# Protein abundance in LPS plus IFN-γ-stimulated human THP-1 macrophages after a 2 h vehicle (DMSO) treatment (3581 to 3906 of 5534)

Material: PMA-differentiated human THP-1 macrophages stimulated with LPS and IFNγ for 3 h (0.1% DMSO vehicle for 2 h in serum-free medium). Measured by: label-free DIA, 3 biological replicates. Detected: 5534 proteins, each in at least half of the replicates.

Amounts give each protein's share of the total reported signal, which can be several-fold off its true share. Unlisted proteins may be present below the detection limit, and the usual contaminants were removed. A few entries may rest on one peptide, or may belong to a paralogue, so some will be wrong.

| rank | gene | description | share (ppm) |
| --- | --- | --- | --- |
| 3581 | TRIM13 | E3 ubiquitin-protein ligase TRIM13 | 15 |
| 3582 | MAP1LC3B2/MAP1LC3B | Microtubule-associated protein 1 light chain 3 beta 2 | 15 |
| 3583 | MED18 | Mediator of RNA polymerase II transcription subunit 18 | 15 |
| 3584 | GUF1 | Translation factor GUF1, mitochondrial | 15 |
| 3585 | FOXO3 | Forkhead box protein O3 | 15 |
| 3586 | TRIP4 | Activating signal cointegrator 1 | 15 |
| 3587 | FASTKD2 | FAST kinase domain-containing protein 2, mitochondrial | 15 |
| 3588 | CDK19 | Cyclin-dependent kinase 19 | 15 |
| 3589 | OSBPL1A | Oxysterol-binding protein-related protein 1 | 15 |
| 3590 | SETD1A | Histone-lysine N-methyltransferase SETD1A | 15 |
| 3591 | BAK1 | Bcl-2 homologous antagonist/killer | 15 |
| 3592 | RBMX2 | RNA-binding motif protein, X-linked 2 | 15 |
| 3593 | SAP130 | Histone deacetylase complex subunit SAP130 | 15 |
| 3594 | MRPS16 | Small ribosomal subunit protein bS16m | 15 |
| 3595 | PIGT | GPI-anchor transamidase component PIGT | 15 |
| 3596 | NMNAT3 | Nicotinamide/nicotinic acid mononucleotide adenylyltransferase 3 | 15 |
| 3597 | PRORP | Mitochondrial ribonuclease P catalytic subunit | 15 |
| 3598 | KHDC4 | KH homology domain-containing protein 4 | 15 |
| 3599 | SLC36A1 | Proton-coupled amino acid transporter 1 | 15 |
| 3600 | PPP2R5A | Serine/threonine-protein phosphatase 2A 56 kDa regulatory subunit alpha isoform | 15 |
| 3601 | PDPK1 | 3-phosphoinositide-dependent protein kinase 1 | 15 |
| 3602 | TACO1 | Translational activator of cytochrome c oxidase 1 | 15 |
| 3603 | STAT5A | Signal transducer and activator of transcription 5A | 15 |
| 3604 | RPF1 | Ribosome production factor 1 | 15 |
| 3605 | PTGR2 | Prostaglandin reductase 2 | 15 |
| 3606 | NFXL1 | NF-X1-type zinc finger protein NFXL1 | 15 |
| 3607 | WIZ | Protein Wiz | 15 |
| 3608 | TTC9C | Tetratricopeptide repeat protein 9C | 15 |
| 3609 | ZFYVE16 | Zinc finger FYVE domain-containing protein 16 | 15 |
| 3610 | RAB44 | Ras-related protein Rab-44 | 15 |
| 3611 | PEX13 | Peroxisomal membrane protein PEX13 | 14 |
| 3612 | HMG20A | High mobility group protein 20A | 14 |
| 3613 | C1orf52 | UPF0690 protein C1orf52 | 14 |
| 3614 | CTDP1 | RNA polymerase II subunit A C-terminal domain phosphatase | 14 |
| 3615 | CIP2A | Protein CIP2A | 14 |
| 3616 | PIKFYVE | 1-phosphatidylinositol 3-phosphate 5-kinase | 14 |
| 3617 | IFT27 | Intraflagellar transport protein 27 homolog | 14 |
| 3618 | BAIAP2 | BAR/IMD domain-containing adapter protein 2 | 14 |
| 3619 | OTX1 | Homeobox protein OTX1 | 14 |
| 3620 | AKAP11 | A-kinase anchor protein 11 | 14 |
| 3621 | MYH10 | Myosin-10 | 14 |
| 3622 | REEP4 | Receptor expression-enhancing protein 4 | 14 |
| 3623 | MTIF3 | Translation initiation factor IF-3, mitochondrial | 14 |
| 3624 | TOR3A | Torsin-3A | 14 |
| 3625 | HSPA2 | Heat shock-related 70 kDa protein 2 | 14 |
| 3626 | RRM2B | Ribonucleoside-diphosphate reductase subunit M2 B | 14 |
| 3627 | TRIT1 | tRNA dimethylallyltransferase | 14 |
| 3628 | SETDB1 | Histone-lysine N-methyltransferase SETDB1 | 14 |
| 3629 | INA | Alpha-internexin | 14 |
| 3630 | GPAT4 | Glycerol-3-phosphate acyltransferase 4 | 14 |
| 3631 | SETD7 | Histone-lysine N-methyltransferase SETD7 | 14 |
| 3632 | NOM1 | Nucleolar MIF4G domain-containing protein 1 | 14 |
| 3633 | IPO8 | Importin-8 | 14 |
| 3634 | EDEM1 | ER degradation-enhancing alpha-mannosidase-like protein 1 | 14 |
| 3635 | MED14 | Mediator of RNA polymerase II transcription subunit 14 | 14 |
| 3636 | NSRP1 | Nuclear speckle splicing regulatory protein 1 | 14 |
| 3637 | AKAP13 | A-kinase anchor protein 13 | 14 |
| 3638 | STK38 | Serine/threonine-protein kinase 38 | 14 |
| 3639 | PRDM10 | PR domain zinc finger protein 10 | 14 |
| 3640 | PLXND1 | Plexin-D1 | 14 |
| 3641 | GNL3L | Guanine nucleotide-binding protein-like 3-like protein | 14 |
| 3642 | CTCF | Transcriptional repressor CTCF | 14 |
| 3643 | PRTN3 | Myeloblastin | 14 |
| 3644 | UPF2 | Regulator of nonsense transcripts 2 | 14 |
| 3645 | DENND10 | DENN domain-containing protein 10 | 14 |
| 3646 | BOD1L1 | Biorientation of chromosomes in cell division protein 1-like 1 | 14 |
| 3647 | MCMBP | Mini-chromosome maintenance complex-binding protein | 14 |
| 3648 | TPK1 | Thiamine pyrophosphokinase 1 | 14 |
| 3649 | PLD4 | 5'-3' exonuclease PLD4 | 14 |
| 3650 | BRD8 | Bromodomain-containing protein 8 | 14 |
| 3651 | GBF1 | Golgi-specific brefeldin A-resistance guanine nucleotide exchange factor 1 | 14 |
| 3652 | MARK3 | MAP/microtubule affinity-regulating kinase 3 | 14 |
| 3653 | HMSD | Serpin-like protein HMSD | 14 |
| 3654 | LRRC8D | Volume-regulated anion channel subunit LRRC8D | 14 |
| 3655 | DHX8 | ATP-dependent RNA helicase DHX8 | 14 |
| 3656 | VPS33A | Vacuolar protein sorting-associated protein 33A | 14 |
| 3657 | GATB | Glutamyl-tRNA(Gln) amidotransferase subunit B, mitochondrial | 14 |
| 3658 | ZMAT2 | Zinc finger matrin-type protein 2 | 14 |
| 3659 | RIMOC1 | RAB7A-interacting MON1-CCZ1 complex subunit 1 | 14 |
| 3660 | SCAF8 | SR-related and CTD-associated factor 8 | 14 |
| 3661 | KDM4A | Lysine-specific demethylase 4A | 14 |
| 3662 | HOMER3 | Homer protein homolog 3 | 14 |
| 3663 | EPHX2 | Bifunctional epoxide hydrolase 2 | 14 |
| 3664 | TRIM59 | Tripartite motif-containing protein 59 | 14 |
| 3665 | MAN1A2 | Mannosyl-oligosaccharide 1,2-alpha-mannosidase IB | 14 |
| 3666 | SPNS1 | Protein spinster homolog 1 | 14 |
| 3667 | UBE3C | Ubiquitin-protein ligase E3C | 14 |
| 3668 | LIMD1 | LIM domain-containing protein 1 | 14 |
| 3669 | PSME4 | Proteasome activator complex subunit 4 | 14 |
| 3670 | KDM2A | Lysine-specific demethylase 2A | 14 |
| 3671 | DHX36 | ATP-dependent DNA/RNA helicase DHX36 | 14 |
| 3672 | CNNM4 | Metal transporter CNNM4 | 14 |
| 3673 | SMG8 | Nonsense-mediated mRNA decay factor SMG8 | 14 |
| 3674 | DHCR7 | 7-dehydrocholesterol reductase | 14 |
| 3675 | SH2D4A | SH2 domain-containing protein 4A | 14 |
| 3676 | ZFP91 | E3 ubiquitin-protein ligase ZFP91 | 14 |
| 3677 | PIGG | GPI ethanolamine phosphate transferase 2, catalytic subunit | 14 |
| 3678 | ZDHHC3 | Palmitoyltransferase ZDHHC3 | 14 |
| 3679 | ATF7IP | Activating transcription factor 7-interacting protein 1 | 14 |
| 3680 | GOLGA7 | Golgin subfamily A member 7 | 14 |
| 3681 | MED17 | Mediator of RNA polymerase II transcription subunit 17 | 14 |
| 3682 | CD93 | Complement component C1q receptor | 14 |
| 3683 | NF2 | Merlin | 14 |
| 3684 | EYA3 | Protein phosphatase EYA3 | 14 |
| 3685 | ADAM28 | Disintegrin and metalloproteinase domain-containing protein 28 | 14 |
| 3686 | SGK3 | Serine/threonine-protein kinase Sgk3 | 14 |
| 3687 | PTPN18 | Tyrosine-protein phosphatase non-receptor type 18 | 14 |
| 3688 | SURF2 | Surfeit locus protein 2 | 14 |
| 3689 | UTP25 | U3 small nucleolar RNA-associated protein 25 homolog | 14 |
| 3690 | PRIM2 | DNA primase large subunit | 14 |
| 3691 | DDX31 | ATP-dependent DNA helicase DDX31 | 14 |
| 3692 | NCKIPSD | NCK-interacting protein with SH3 domain | 14 |
| 3693 | LYST | Lysosomal-trafficking regulator | 14 |
| 3694 | TTC27 | Tetratricopeptide repeat protein 27 | 14 |
| 3695 | PSD3 | PH and SEC7 domain-containing protein 3 | 14 |
| 3696 | CUSTOS | Protein CUSTOS | 14 |
| 3697 | SMIM20 | Small integral membrane protein 20 | 14 |
| 3698 | SH3PXD2B | SH3 and PX domain-containing protein 2B | 14 |
| 3699 | TRAF6 | TNF receptor-associated factor 6 | 14 |
| 3700 | DLGAP5 | Disks large-associated protein 5 | 14 |
| 3701 | IREB2 | Iron-responsive element-binding protein 2 | 14 |
| 3702 | BICD2 | Protein bicaudal D homolog 2 | 14 |
| 3703 | MTM1 | Myotubularin | 14 |
| 3704 | SMG1 | Serine/threonine-protein kinase SMG1 | 14 |
| 3705 | INTS5 | Integrator complex subunit 5 | 14 |
| 3706 | USP16 | Ubiquitin carboxyl-terminal hydrolase 16 | 14 |
| 3707 | L3HYPDH | Trans-3-hydroxy-L-proline dehydratase | 14 |
| 3708 | NDUFS5 | NADH dehydrogenase [ubiquinone] iron-sulfur protein 5 | 14 |
| 3709 | ACOT8 | Acyl-coenzyme A thioesterase 8 | 14 |
| 3710 | FASTKD5 | FAST kinase domain-containing protein 5, mitochondrial | 14 |
| 3711 | TTI1 | TELO2-interacting protein 1 homolog | 14 |
| 3712 | CCDC32 | Coiled-coil domain-containing protein 32 | 14 |
| 3713 | ABI3 | ABI gene family member 3 | 14 |
| 3714 | DMAC2 | Distal membrane-arm assembly complex protein 2 | 13 |
| 3715 | CTPS2 | CTP synthase 2 | 13 |
| 3716 | MRTFB | Myocardin-related transcription factor B | 13 |
| 3717 | PPAT | Amidophosphoribosyltransferase | 13 |
| 3718 | IPO13 | Importin-13 | 13 |
| 3719 | RAI14 | Ankycorbin | 13 |
| 3720 | FXN | Frataxin, mitochondrial | 13 |
| 3721 | UHRF2 | E3 ubiquitin-protein ligase UHRF2 | 13 |
| 3722 | SMPD4 | Sphingomyelin phosphodiesterase 4 | 13 |
| 3723 | FTO | Alpha-ketoglutarate-dependent dioxygenase FTO | 13 |
| 3724 | PGGT1B | Geranylgeranyl transferase type-1 subunit beta | 13 |
| 3725 | TIMM21 | Mitochondrial import inner membrane translocase subunit Tim21 | 13 |
| 3726 | MIOS | GATOR2 complex protein MIOS | 13 |
| 3727 | IL1RAP | Interleukin-1 receptor accessory protein | 13 |
| 3728 | EIF2D | Eukaryotic translation initiation factor 2D | 13 |
| 3729 | C2CD2L | Phospholipid transfer protein C2CD2L | 13 |
| 3730 | SLMAP | Sarcolemmal membrane-associated protein | 13 |
| 3731 | GSTCD | Glutathione S-transferase C-terminal domain-containing protein | 13 |
| 3732 | COMMD1 | COMM domain-containing protein 1 | 13 |
| 3733 | COPZ2 | Coatomer subunit zeta-2 | 13 |
| 3734 | TAF7 | Transcription initiation factor TFIID subunit 7 | 13 |
| 3735 | UBL4A | Ubiquitin-like protein 4A | 13 |
| 3736 | MOB4 | MOB-like protein phocein | 13 |
| 3737 | DHRS7B | Dehydrogenase/reductase SDR family member 7B | 13 |
| 3738 | GOLPH3L | Golgi phosphoprotein 3-like | 13 |
| 3739 | VSIR | V-type immunoglobulin domain-containing suppressor of T-cell activation | 13 |
| 3740 | TNKS1BP1 | 182 kDa tankyrase-1-binding protein | 13 |
| 3741 | NPEPL1 | Probable aminopeptidase NPEPL1 | 13 |
| 3742 | GLRX | Glutaredoxin-1 | 13 |
| 3743 | GEMIN2 | Gem-associated protein 2 | 13 |
| 3744 | PPP4R1 | Serine/threonine-protein phosphatase 4 regulatory subunit 1 | 13 |
| 3745 | ZNF330 | Zinc finger protein 330 | 13 |
| 3746 | SORT1 | Sortilin | 13 |
| 3747 | C1QA | Complement C1q subcomponent subunit A | 13 |
| 3748 | SEPSECS | O-phosphoseryl-tRNA(Sec) selenium transferase | 13 |
| 3749 | AURKB | Aurora kinase B | 13 |
| 3750 | LUC7L | Putative RNA-binding protein Luc7-like 1 | 13 |
| 3751 | PBRM1 | Protein polybromo-1 | 13 |
| 3752 | MSH3 | DNA mismatch repair protein Msh3 | 13 |
| 3753 | FRMD8 | FERM domain-containing protein 8 | 13 |
| 3754 | DCTN4 | Dynactin subunit 4 | 13 |
| 3755 | RNGTT | mRNA-capping enzyme | 13 |
| 3756 | BLTP3A | Bridge-like lipid transfer protein family member 3A | 13 |
| 3757 | ATXN3 | Ataxin-3 | 13 |
| 3758 | XRN1 | 5'-3' exoribonuclease 1 | 13 |
| 3759 | TASOR2 | Protein TASOR 2 | 13 |
| 3760 | ELAC2 | Zinc phosphodiesterase ELAC protein 2 | 13 |
| 3761 | CWF19L1 | CWF19-like protein 1 | 13 |
| 3762 | TYK2 | Non-receptor tyrosine-protein kinase TYK2 | 13 |
| 3763 | ANKS1A | Ankyrin repeat and SAM domain-containing protein 1A | 13 |
| 3764 | DBR1 | Lariat debranching enzyme | 13 |
| 3765 | RDH14 | Retinol dehydrogenase 14 | 13 |
| 3766 | TMEM106B | Transmembrane protein 106B | 13 |
| 3767 | RREB1 | Ras-responsive element-binding protein 1 | 13 |
| 3768 | HIKESHI | Protein Hikeshi | 13 |
| 3769 | DOK1 | Docking protein 1 | 13 |
| 3770 | MCU | Calcium uniporter protein, mitochondrial | 13 |
| 3771 | ETV3 | ETS translocation variant 3 | 13 |
| 3772 | ENPP4 | Bis(5'-adenosyl)-triphosphatase ENPP4 | 13 |
| 3773 | URI1 | Unconventional prefoldin RPB5 interactor 1 | 13 |
| 3774 | PTX3 | Pentraxin-related protein PTX3 | 13 |
| 3775 | KNOP1 | Lysine-rich nucleolar protein 1 | 13 |
| 3776 | LYSMD2 | LysM and putative peptidoglycan-binding domain-containing protein 2 | 13 |
| 3777 | RCOR3 | REST corepressor 3 | 13 |
| 3778 | STAU2 | Double-stranded RNA-binding protein Staufen homolog 2 | 13 |
| 3779 | POLA2 | DNA polymerase alpha subunit B | 13 |
| 3780 | DEPDC5 | GATOR1 complex protein DEPDC5 | 13 |
| 3781 | TIMELESS | Protein timeless homolog | 13 |
| 3782 | SFSWAP | Splicing factor, suppressor of white-apricot homolog | 13 |
| 3783 | NSUN5P2 | Putative methyltransferase NSUN5C | 13 |
| 3784 | C5orf22 | UPF0489 protein C5orf22 | 13 |
| 3785 | HSD11B1 | 11-beta-hydroxysteroid dehydrogenase 1 | 13 |
| 3786 | MFF | Mitochondrial fission factor | 13 |
| 3787 | ZGPAT | Zinc finger CCCH-type with G patch domain-containing protein | 13 |
| 3788 | DHX35 | Probable ATP-dependent RNA helicase DHX35 | 13 |
| 3789 | NCOR2 | Nuclear receptor corepressor 2 | 13 |
| 3790 | MED28 | Mediator of RNA polymerase II transcription subunit 28 | 13 |
| 3791 | RNF185 | E3 ubiquitin-protein ligase RNF185 | 13 |
| 3792 | WDR81 | WD repeat-containing protein 81 | 13 |
| 3793 | NFYA | Nuclear transcription factor Y subunit alpha | 13 |
| 3794 | WAPL | Wings apart-like protein homolog | 13 |
| 3795 | CMTM6 | CKLF-like MARVEL transmembrane domain-containing protein 6 | 13 |
| 3796 | ANAPC4 | Anaphase-promoting complex subunit 4 | 13 |
| 3797 | CLN5 | Bis(monoacylglycero)phosphate synthase CLN5 | 13 |
| 3798 | CD209 | CD209 antigen | 13 |
| 3799 | MTMR12 | Myotubularin-related protein 12 | 13 |
| 3800 | UBASH3B | Ubiquitin-associated and SH3 domain-containing protein B | 13 |
| 3801 | CDKN2AIPNL | CDKN2AIP N-terminal-like protein | 13 |
| 3802 | TEP1 | Telomerase protein component 1 | 13 |
| 3803 | RBM15B | Putative RNA-binding protein 15B | 13 |
| 3804 | KLHDC4 | Kelch domain-containing protein 4 | 13 |
| 3805 | MAPK9 | Mitogen-activated protein kinase 9 | 13 |
| 3806 | EDEM3 | ER degradation-enhancing alpha-mannosidase-like protein 3 | 12 |
| 3807 | STX17 | Syntaxin-17 | 12 |
| 3808 | LZTFL1 | Leucine zipper transcription factor-like protein 1 | 12 |
| 3809 | POP4 | Ribonuclease P protein subunit p29 | 12 |
| 3810 | ACSL5 | Long-chain-fatty-acid--CoA ligase 5 | 12 |
| 3811 | CEBPZOS | Protein CEBPZOS | 12 |
| 3812 | ZNF830 | Zinc finger protein 830 | 12 |
| 3813 | EMC10 | ER membrane protein complex subunit 10 | 12 |
| 3814 | GTF2E2 | Transcription initiation factor IIE subunit beta | 12 |
| 3815 | WDR13 | WD repeat-containing protein 13 | 12 |
| 3816 | HAUS4 | HAUS augmin-like complex subunit 4 | 12 |
| 3817 | RABEP1 | Rab GTPase-binding effector protein 1 | 12 |
| 3818 | GTPBP6 | Putative GTP-binding protein 6 | 12 |
| 3819 | CHUK | Inhibitor of nuclear factor kappa-B kinase subunit alpha | 12 |
| 3820 | TSC2 | Tuberin | 12 |
| 3821 | RNF5 | E3 ubiquitin-protein ligase RNF5 | 12 |
| 3822 | BUB1B | Mitotic checkpoint serine/threonine-protein kinase BUB1 beta | 12 |
| 3823 | DHX33 | ATP-dependent RNA helicase DHX33 | 12 |
| 3824 | FANCI | Fanconi anemia group I protein | 12 |
| 3825 | NDUFA3 | NADH dehydrogenase [ubiquinone] 1 alpha subcomplex subunit 3 | 12 |
| 3826 | REEP6 | Receptor expression-enhancing protein 6 | 12 |
| 3827 | VTI1A | Vesicle transport through interaction with t-SNAREs homolog 1A | 12 |
| 3828 | SH3BP5L | SH3 domain-binding protein 5-like | 12 |
| 3829 | SELENOS | Selenoprotein S | 12 |
| 3830 | ALG13 | UDP-N-acetylglucosamine transferase subunit ALG13 | 12 |
| 3831 | PPCDC | Phosphopantothenoylcysteine decarboxylase | 12 |
| 3832 | C19orf25 | UPF0449 protein C19orf25 | 12 |
| 3833 | COX19 | Cytochrome c oxidase assembly protein COX19 | 12 |
| 3834 | TRIM24 | Transcription intermediary factor 1-alpha | 12 |
| 3835 | RAMAC | RNA guanine-N7 methyltransferase activating subunit | 12 |
| 3836 | MRPL18 | Large ribosomal subunit protein uL18m | 12 |
| 3837 | FYTTD1 | UAP56-interacting factor | 12 |
| 3838 | BIRC6 | Dual E2 ubiquitin-conjugating enzyme/E3 ubiquitin-protein ligase BIRC6 | 12 |
| 3839 | RFX5 | DNA-binding protein RFX5 | 12 |
| 3840 | INTS2 | Integrator complex subunit 2 | 12 |
| 3841 | GALC | Galactocerebrosidase | 12 |
| 3842 | FADS2 | Acyl-CoA 6-desaturase | 12 |
| 3843 | RPUSD4 | Pseudouridylate synthase RPUSD4, mitochondrial | 12 |
| 3844 | NAB2 | NGFI-A-binding protein 2 | 12 |
| 3845 | HDAC3 | Histone deacetylase 3 | 12 |
| 3846 | RETREG3 | Reticulophagy regulator 3 | 12 |
| 3847 | RWDD1 | RWD domain-containing protein 1 | 12 |
| 3848 | LRRC25 | Leucine-rich repeat-containing protein 25 | 12 |
| 3849 | UBR2 | E3 ubiquitin-protein ligase UBR2 | 12 |
| 3850 | SPOUT1 | 28S rRNA (uridine-N(3))-methyltransferase | 12 |
| 3851 | ARFGEF2 | Brefeldin A-inhibited guanine nucleotide-exchange protein 2 | 12 |
| 3852 | UBAC2 | Ubiquitin-associated domain-containing protein 2 | 12 |
| 3853 | STRN4 | Striatin-4 | 12 |
| 3854 | DBN1 | Drebrin | 12 |
| 3855 | ANAPC5 | Anaphase-promoting complex subunit 5 | 12 |
| 3856 | DDX28 | Probable ATP-dependent RNA helicase DDX28 | 12 |
| 3857 | SPIN1 | Spindlin-1 | 12 |
| 3858 | TM9SF1 | Transmembrane 9 superfamily member 1 | 12 |
| 3859 | NLRX1 | NLR family member X1 | 12 |
| 3860 | DLGAP4 | Disks large-associated protein 4 | 12 |
| 3861 | NUP42 | Nucleoporin NUP42 | 12 |
| 3862 | ACACA | Acetyl-CoA carboxylase 1 | 12 |
| 3863 | MORC2 | ATPase MORC2 | 12 |
| 3864 | H2AC20/H2AC18 | Histone H2A type 2-C | 12 |
| 3865 | NUF2 | Kinetochore protein Nuf2 | 12 |
| 3866 | WIPI2 | WD repeat domain phosphoinositide-interacting protein 2 | 12 |
| 3867 | ABCC1 | Multidrug resistance-associated protein 1 | 12 |
| 3868 | EIPR1 | EARP and GARP complex-interacting protein 1 | 12 |
| 3869 | TFDP1 | Transcription factor Dp-1 | 12 |
| 3870 | L2HGDH | L-2-hydroxyglutarate dehydrogenase, mitochondrial | 12 |
| 3871 | PEF1 | Peflin | 12 |
| 3872 | ATG101 | Autophagy-related protein 101 | 12 |
| 3873 | UBL7 | Ubiquitin-like protein 7 | 12 |
| 3874 | GPR108 | Protein GPR108 | 12 |
| 3875 | APOL6 | Apolipoprotein L6 | 12 |
| 3876 | CLGN | Calmegin | 12 |
| 3877 | COMMD6 | COMM domain-containing protein 6 | 12 |
| 3878 | ACAD8 | Isobutyryl-CoA dehydrogenase, mitochondrial | 12 |
| 3879 | TUSC2 | Tumor suppressor candidate 2 | 12 |
| 3880 | RAB22A | Ras-related protein Rab-22A | 12 |
| 3881 | POLE4 | DNA polymerase epsilon subunit 4 | 12 |
| 3882 | TYROBP | TYRO protein tyrosine kinase-binding protein | 12 |
| 3883 | NAA20 | N-alpha-acetyltransferase 20 | 12 |
| 3884 | MIDEAS | Mitotic deacetylase-associated SANT domain protein | 12 |
| 3885 | ACSF2 | Medium-chain acyl-CoA ligase ACSF2, mitochondrial | 12 |
| 3886 | MTPAP | Poly(A) RNA polymerase, mitochondrial | 12 |
| 3887 | TBC1D24 | TBC1 domain family member 24 | 12 |
| 3888 | FLYWCH2 | FLYWCH family member 2 | 12 |
| 3889 | RSRC1 | Serine/Arginine-related protein 53 | 12 |
| 3890 | FIBP | Acidic fibroblast growth factor intracellular-binding protein | 12 |
| 3891 | ABCC4 | ATP-binding cassette sub-family C member 4 | 12 |
| 3892 | WDR89 | WD repeat-containing protein 89 | 12 |
| 3893 | GTF3C2 | General transcription factor 3C polypeptide 2 | 12 |
| 3894 | ZNF644 | Zinc finger protein 644 | 12 |
| 3895 | RALBP1 | RalA-binding protein 1 | 12 |
| 3896 | PMM1 | Phosphomannomutase 1 | 12 |
| 3897 | WDR55 | WD repeat-containing protein 55 | 12 |
| 3898 | GGA3 | ADP-ribosylation factor-binding protein GGA3 | 12 |
| 3899 | NARS2 | Asparaginyl-tRNA synthetase | 12 |
| 3900 | CAMKK2 | Calcium/calmodulin-dependent protein kinase kinase 2 | 12 |
| 3901 | PPFIBP1 | Liprin-beta-1 | 12 |
| 3902 | CFD | Complement factor D | 12 |
| 3903 | SLC17A5 | Sialin | 12 |
| 3904 | DTD1 | D-aminoacyl-tRNA deacylase 1 | 12 |
| 3905 | FSAF1 | 40S small subunit processome assembly factor 1 | 12 |
| 3906 | WASH3P/WASH2P | Putative WAS protein family homolog 3 | 12 |